## Drosophila melanogaster Cyp6a14 (Probable cytochrome P450 6a14)

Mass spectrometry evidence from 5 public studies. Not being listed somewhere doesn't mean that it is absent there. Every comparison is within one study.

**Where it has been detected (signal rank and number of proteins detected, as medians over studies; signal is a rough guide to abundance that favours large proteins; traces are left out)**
- midgut; no. 870 of 1400 (3 studies, 850 to 960)
- prepupa; no. 4700 of 6900 (1 study)

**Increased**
- fat body of third instar Drosophila melanogaster larvae | POLγ exonuclease-deficient mtDNA mutator vs tamas wild-type control | 2.7x (n=4)
- whole third instar Drosophila melanogaster larvae | heterozygous atg2 mutation vs mtDNA mutator alone | 2x (n=4)
- whole third instar Drosophila melanogaster larvae | heterozygous dilp1 mutation vs mtDNA mutator alone | 1.8x (n=4)
- Drosophila melanogaster prepupae | Lsp2 knockdown vs control | 1.5x (n=6)

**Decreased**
- adult female Drosophila melanogaster at day 4 | Lsp2 RNAi vs lacZ RNAi control | 1.9x (n=6)